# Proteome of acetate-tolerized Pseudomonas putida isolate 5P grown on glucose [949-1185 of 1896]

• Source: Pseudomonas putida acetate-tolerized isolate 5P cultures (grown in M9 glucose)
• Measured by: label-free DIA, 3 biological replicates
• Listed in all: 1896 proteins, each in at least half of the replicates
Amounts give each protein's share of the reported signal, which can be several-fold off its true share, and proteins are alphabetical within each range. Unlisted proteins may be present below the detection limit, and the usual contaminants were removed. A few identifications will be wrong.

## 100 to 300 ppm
• acoB – Acetoin dehydrogenase, beta subunit [Q88QE0]
• algN – Sigma factor algU regulatory protein AlgN [Q88MY9]
• algT – RNA polymerase sigma factor [Q88MZ1]
• astE – Succinylglutamate desuccinylase [Q88EI7]
• bglX – Periplasmic beta-glucosidase [Q88N13]
• bioF – 8-amino-7-oxononanoate synthase [Q88QX1]
• braG – Branched-chain amino acid ABC transporter, ATP-binding protein [Q88NR8]
• ccoO-2 – Cytochrome c oxidase, cbb3-type, subunit II [Q88F43]
• cheY – Chemotaxis protein CheY [Q88EW2]
• cmaX – CmaX protein [Q88L50]
• cysE – Serine O-acetyltransferase [Q88PL0]
• cysM – Cysteine synthase [Q88MC0]
• cysP – Sulfate ABC transporter, periplasmic sulfate-binding protein [Q88CK9]
• dacB – D-alanyl-D-alanine carboxypeptidase [Q88L37]
• darP – Dual-action ribosomal maturation protein DarP [Q88PA9]
• fleN – Site-determining protein [Q88EW0]
• glgB – 1,4-alpha-glucan branching enzyme GlgB [Q88FN1]
• gshA – Glutamate--cysteine ligase [Q88R90]
• hmp – Flavohemoprotein [Q88PP0]
• hupA – DNA-binding protein HU-alpha [Q88C70]
• hutC – Histidine utilization repressor [Q88CZ4]
• kdsA2 – 2-dehydro-3-deoxyphosphooctonate aldolase 2 [Q88LX0]
• lnt – Apolipoprotein N-acyltransferase [Q88DN4]
• lpxD – UDP-3-O-acylglucosamine N-acyltransferase [Q88MH0]
• nlpD – Lipoprotein NlpD [Q88ME9]
• nuoH – NADH-quinone oxidoreductase subunit H [Q88FH1]
• nusB – Transcription antitermination protein NusB [Q88QH5]
• panB – 3-methyl-2-oxobutanoate hydroxymethyltransferase [Q88DW9]
• phoQ – Histidine kinase [Q88NM0]
• PP_0002 – Uncharacterized protein PP_0002 [P0A149]
• PP_0017 – Transcriptional regulator MvaT, P16 subunit, putative [Q88RW2]
• PP_0283 – Amino acid ABC transporter, ATP-binding protein [Q88R51]
• PP_0411 – Polyamine-transporting ATPase [Q88QS7]
• PP_0482 – Ferroxidase [Q88QK8]
• PP_0584 – Methyl-accepting chemotaxis transducer [Q88QB0]
• PP_0599 – PqiB family protein [Q88Q96]
• PP_0658 – Homocysteine S-methyltransferase family protein [Q88Q40]
• PP_0707 – Membrane protein, putative [Q88PZ1]
• PP_0725 – TPR domain protein [Q88PX3]
• PP_0747 – Hypoxanthine phosphoribosyltransferase, putative [Q88PV1]
• PP_0765 – Adhesin [Q88PT3]
• PP_0820 – Acetyltransferase, GNAT family [Q88PM9]
• PP_0858 – Aminotransferase, class I [Q88PJ2]
• PP_0859 – Carbon-nitrogen hydrolase family protein [Q88PJ1]
• PP_0893 – ThiJ/PfpI family protein [Q88PF7]
• PP_0914 – GGDEF domain protein [Q88PD6]
• PP_1068 – Amino acid ABC transporter, ATP-binding protein [Q88NY5]
• PP_1070 – Amino acid ABC transporter, permease protein [Q88NY3]
• PP_1104 – AotO-related protein [Q88NV0]
• PP_1131 – Outer membrane lipoprotein, putative [Q88NS3]
• PP_1190 – DUF1456 family protein [Q88NL7]
• PP_1232 – Putative beta-barrel assembly-enhancing protease [Q88NH7]
• PP_1261 – D-isomer specific 2-hydroxyacid dehydrogenase family protein [Q88NF1]
• PP_1302 – GTP cyclohydrolase 1 type 2 homolog [Q88NB0]
• PP_1358 – Heme iron utilization protein [Q88N58]
• PP_1646 – Thioredoxin, putative [Q88MC7]
• PP_1663 – Dehydrogenase [Q88MB1]
• PP_1726 – ABC transporter, periplasmic binding protein [Q88M48]
• PP_1756 – DUF2059 domain-containing protein [Q88M19]
• PP_1763 – Oxidoreductase, short chain dehydrogenase/reductase family [Q88M12]
• PP_1793 – Glycosyl transferase, group 2 family protein [Q88LY3]
• PP_1821 – Glutathione S-transferase family protein [Q88LV6]
• PP_1838 – Sulfatase N-terminal domain-containing protein [Q88LT9]
• PP_1866 – Phospho-2-dehydro-3-deoxyheptonate aldolase, class II [Q88LR3]
• PP_1894 – Glutathione S-transferase family protein [Q88LN5]
• PP_1901 – UPF0434 protein PP_1901 [Q88LM8]
• PP_2099 – DUF469 domain-containing protein [Q88L36]
• PP_2129 – MOSC domain-containing protein [Q88L08]
• PP_2379 – Sco1/SenC family protein [Q88KB1]
• PP_2396 – DUF4174 domain-containing protein [Q88K95]
• PP_2432 – Oxygen-insensitive NAD(P)H nitroreductase [Q88K59]
• PP_2442 – UPF0502 protein PP_2442 [Q88K50]
• PP_2444 – Transcriptional regulator, LysR family [Q88K48]
• PP_2486 – NADH-dependent flavin oxidoreductase, Oye family [Q88K07]
• PP_2488 – Succinic-semialdehyde dehydrogenase, putative [Q88K05]
• PP_2536 – Glutathione S-transferase family protein [Q88JW1]
• PP_2969 – Repressor of copper utilisation proteins [Q88IN0]
• PP_3099 – Uricase/urate oxidase [Q88IA0]
• PP_3128 – Exopolysaccharide biosynthesis/transport protein, putative [Q88I73]
• PP_3145 – DUF3313 domain-containing protein [Q88I56]
• PP_3155 – Outer membrane ferric siderophore receptor, putative [Q88I46]
• PP_3156 – Universal stress protein family [Q88I45]
• PP_3232 – Acetyltransferase, GNAT family [Q88HX1]
• PP_3406 – Acetyltransferase, GNAT family [Q88HF3]
• PP_3497 – Peptidase, U32 family [Q88H64]
• PP_3527 – Transcriptional regulator, TetR family [Q88H38]
• PP_3649 – Transcriptional regulator, GntR family [Q88GR9]
• PP_3692 – RecF/RecN/SMC N-terminal domain-containing protein [Q88GM9]
• PP_3742 – Glutathione S-transferase family protein [Q88GI1]
• PP_4067 – Acetyl-CoA carboxylase, biotin carboxylase, putative [Q88FM2]
• PP_4198 – OmpA family protein [Q88FA0]
• PP_4315 – Phenazine biosynthesis protein, PhzF family [Q88EY5]
• PP_4476 – Topoisomerase II [Q88EI6]
• PP_4483 – Basic amino acid ABC transporter, ATP-binding protein [Q88EI0]
• PP_4583 – Peptidase, putative [Q88E83]
• PP_4669 – OmpA family protein [Q88DZ9]
• PP_4737 – D-lactate dehydrogenase, putative [Q88DT2]
• PP_4787 – PhoH family protein [Q88DN7]
• PP_4802 – UPF0250 protein PP_4802 [Q88DM3]
• PP_4872 – UPF0313 protein PP_4872 [Q88DF3]
• PP_4911 – ABC-type transport auxiliary lipoprotein component domain-containing protein [Q88DB6]
• PP_4923 – Outer membrane efflux protein [Q88DA4]
• PP_4938 – Glycosyl transferase, putative [Q88D89]
• PP_4939 – Glycosyltransferase family 2 protein [Q88D88]
• PP_4950 – Metalloprotease TldD/E C-terminal domain-containing protein [Q88D77]
• PP_5112 – Zinc protease, putative [Q88CR8]
• PP_5196 – Iron ABC transporter, periplasmic iron-binding protein, putative [Q88CI5]
• PP_5229 – DUF484 family protein [Q88CF2]
• PP_5258 – Aldehyde dehydrogenase family protein [Q88CC3]
• PP_5331 – Long-chain acyl-CoA thioester hydrolase family protein [Q88C52]
• prfA – Peptide chain release factor 1 [Q88PW5]
• prmB – 50S ribosomal protein L3 glutamine methyltransferase [Q88LV0]
• prpD – 2-methylcitrate dehydratase [Q88KF2]
• relA – GTP pyrophosphokinase [Q88MB8]
• ribD – Riboflavin biosynthesis protein RibD [Q88QH9]
• ribF – Riboflavin biosynthesis protein [Q88Q93]
• rimP – Ribosome maturation factor RimP [Q88DV5]
• rlmB – 23S rRNA (guanosine-2'-O-)-methyltransferase RlmB [Q88DE7]
• rph – Ribonuclease PH [Q88C89]
• rpmE – Large ribosomal subunit protein bL31 [Q88CU3]
• rsmA – Ribosomal RNA small subunit methyltransferase A [Q88QT6]
• rsmC – Ribosomal RNA small subunit methyltransferase C [Q88PT7]
• rsmG – Ribosomal RNA small subunit methyltransferase G [P0A124]
• rubB – Rubredoxin reductase [Q88C69]
• sbcC – Exonuclease SbcC [Q88LB1]
• sspA – Stringent starvation protein A [Q88N92]
• thyA – Thymidylate synthase [Q88CN9]
• trmB – tRNA (guanine-N(7)-)-methyltransferase [Q88CS7]
• trmJ – tRNA (cytidine/uridine-2'-O-)-methyltransferase TrmJ [Q88PL1]
• ttcA – tRNA-cytidine(32) 2-sulfurtransferase [Q88MD2]
• ttgC – Probable efflux pump outer membrane protein TtgC [Q88N32]
• waaF – Heptosyltransferase II [Q88QZ3]

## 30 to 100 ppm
• acsA2 – Acetyl-coenzyme A synthetase 2 [Q88DW6]
• ampC – Beta-lactamase [Q88IX3]
• apaH – Bis(5'-nucleosyl)-tetraphosphatase, symmetrical [Q88QT8]
• apeB – Probable M18 family aminopeptidase 2 [Q88M44]
• astB – N-succinylarginine dihydrolase [Q88EI5]
• ccoP-2 – Cbb3-type cytochrome c oxidase subunit [Q88F41]
• cioA – Ubiquinol oxidase subunit I, cyanide insensitive [Q88E17]
• cspD – Cold-shock protein CspD [Q88FS3]
• dppD – Dipeptide ABC transporter, ATP-binding protein [Q88PH1]
• dusA – tRNA-dihydrouridine(20/20a) synthase [Q88KX0]
• dut – Deoxyuridine 5'-triphosphate nucleotidohydrolase [Q88C95]
• eco – Ecotin [Q88IC7]
• fliD – Flagellar hook-associated protein 2 [Q88ES7]
• fliS – Flagellar biosynthetis protein FliS [Q88ES8]
• folC – Folylpolyglutamate synthetase [Q88LD8]
• glgA – Glycogen synthase [Q88FN9]
• glgE – Alpha-1,4-glucan:maltose-1-phosphate maltosyltransferase [Q88FM9]
• gloB – Hydroxyacylglutathione hydrolase [Q88FF3]
• glpR – Glycerol-3-phosphate regulon repressor [Q88NX9]
• gmhB – D-glycero-beta-D-manno-heptose-1,7-bisphosphate 7-phosphatase [Q88RS0]
• hemC – Porphobilinogen deaminase [Q88RE5]
• hemH – Ferrochelatase [Q88PV4]
• hflD – High frequency lysogenization protein HflD homolog [Q88FR8]
• hrpB – ATP-dependent helicase HrpB [Q88DQ1]
• ihfA – Integration host factor subunit alpha [P0A126]
• iscA – Iron-binding protein IscA [Q88PK6]
• ispD – 2-C-methyl-D-erythritol 4-phosphate cytidylyltransferase [Q88MF7]
• ivd – Isovaleryl-CoA dehydrogenase [Q88FM5]
• lolD – Lipoprotein-releasing system ATP-binding protein LolD [Q88KY4]
• lpxB – Lipid-A-disaccharide synthase [Q88MG7]
• mcpA – Methyl-accepting chemotaxis protein McpA [Q88KP1]
• mcpG – Methyl-accepting chemotaxis protein McpG [Q88N45]
• metW – Methionine biosynthesis protein [Q88CT2]
• minC – Probable septum site-determining protein MinC [Q88M41]
• minE – Cell division topological specificity factor [Q88M43]
• mnmE – tRNA modification GTPase MnmE [P0A175]
• murG – UDP-N-acetylglucosamine--N-acetylmuramyl-(pentapeptide) pyrophosphoryl-undecaprenol N-acetylglucosamine transferase [Q88N76]
• nfuA – Fe/S biogenesis protein NfuA [Q88KB2]
• nudC – NAD-capped RNA hydrolase NudC [Q88FQ8]
• petB – Cytochrome b [Q88N94]
• PP_0168 – Surface adhesion protein, putative [Q88RG2]
• PP_0196 – ABC transporter, ATP-binding protein, putative [Q88RD6]
• PP_0228 – Serine acetyltransferase [Q88RA5]
• PP_0412 – Polyamine ABC transporter, periplasmic polyamine-binding protein [Q88QS6]
• PP_0490 – Formate dehydrogenase, iron-sulfur subunit [Q88QK1]
• PP_0501 – NAD-dependent epimerase/dehydratase family protein [Q88QJ1]
• PP_0581 – 3-oxoacyl-(Acyl-carrier-protein) reductase [Q88QB3]
• PP_0592 – Oxidoreductase, short chain dehydrogenase/reductase family [Q88QA2]
• PP_0712 – ADP/GDP-polyphosphate phosphotransferase [Q88PY6]
• PP_0743 – Conserved protein with NAD(P)-binding Rossmann-fold domain [Q88PV5]
• PP_0841 – Rrf2 family protein [Q88PK9]
• PP_0939 – Carbon-nitrogen hydrolase family protein [Q88PB1]
• PP_0971 – SnoaL-like domain-containing protein [Q88P82]
• PP_0973 – Nucleoid-associated protein PP_0973 [Q88P80]
• PP_1143 – 3-hydroxyisobutyrate dehydrogenase family protein [Q88NR2]
• PP_1289 – UPF0246 protein PP_1289 [Q88NC3]
• PP_1353 – Small-conductance mechanosensitive channel [Q88N63]
• PP_1372 – AAA+ ATPase domain-containing protein [Q88N44]
• PP_1475 – CAIB/BAIF family protein [Q88MU3]
• PP_1499 – Flavohemoglobin expression-modulating QEGLA motif protein [Q88MS0]
• PP_1510 – Carboxyvinyl-carboxyphosphonate phosphorylmutase, putative [Q88MR0]
• PP_1659 – Cytochrome C [Q88MB5]
• PP_1775 – Metallo-beta-lactamase family protein [Q88M01]
• PP_1788 – Uncharacterized protein [Q88LY8]
• PP_1822 – GST N-terminal domain-containing protein [Q88LV5]
• PP_1832 – 1,2-dihydroxy-3-keto-5-methylthiopentene dioxygenase [Q88LU5]
• PP_1910 – Large ribosomal RNA subunit accumulation protein YceD [Q88LM0]
• PP_1987 – Methlytransferase, UbiE/COQ5 family [Q88LE6]
• PP_2130 – Soluble lytic transglycosylase, putative [Q88L07]
• PP_2189 – DUF883 domain-containing protein [Q88KV0]
• PP_2323 – Conserved domain protein [Q88KG7]
• PP_2337 – Aconitate isomerase [Q88KF3]
• PP_2550 – Probable transcriptional regulatory protein PP_2550 [Q88JU7]
• PP_2566 – Leucine-rich repeat domain protein [Q88JT1]
• PP_2601 – Transcriptional regulator, IclR family [Q88JP8]
• PP_2680 – Aldehyde dehydrogenase family protein [Q88JG9]
• PP_2827 – Alcohol dehydrogenase, zinc-containing [Q88J22]
• PP_3091 – ImcF-like family protein [Q88IA8]
• PP_3107 – DUF1795 domain-containing protein [Q88I92]
• PP_3603 – Transcriptional regulator, GntR family [Q88GW4]
• PP_3638 – Acyl-CoA dehydrogenase, putative [Q88GT0]
• PP_3796 – L-ornithine N5-oxygenase [Q88GC8]
• PP_3804 – Metal ABC transporter substrate-binding protein [Q88GC0]
• PP_4197 – Transcriptional regulator, GntR family [Q88FA1]
• PP_4221 – Non-ribosomal peptide synthetase [Q88F77]
• PP_4692 – Aminotransferase, class I [Q88DX6]
• PP_4870 – Azurin [Q88DF5]
• PP_4897 – N-acetylmuramoyl-L-alanine amidase [Q88DD0]
• PP_4961 – Lipoprotein, putative [Q88D66]
• PP_5070 – ParA family protein [Q88CW0]
• PP_5090 – Cell division protein [Q88CU0]
• PP_5114 – Ribosomal RNA small subunit methyltransferase D [Q88CR6]
• PP_5273 – Oxidoreductase, putative [Q88CA8]
• PP_5322 – Metal ion transporter, putative [Q88C61]
• pqqB – Coenzyme PQQ synthesis protein B [Q88QV5]
• recG – ATP-dependent DNA helicase RecG [Q88C73]
• recQ – ATP-dependent DNA helicase RecQ [Q88EE9]
• ribE-1 – Riboflavin synthase, alpha subunit [Q88QH8]
• rnc – Ribonuclease 3 [Q88MY5]
• tesB – Acyl-CoA thioesterase II [Q88DR1]
• thiE – Thiamine-phosphate synthase [Q88DP1]
• thiI – tRNA sulfurtransferase [Q88CY4]
• thiO – Glycine oxidase [Q88Q83]
• trxC – Thioredoxin 2 [Q88CW1]
• waaP – Lipopolysaccharide core heptose(I) kinase [Q88QZ0]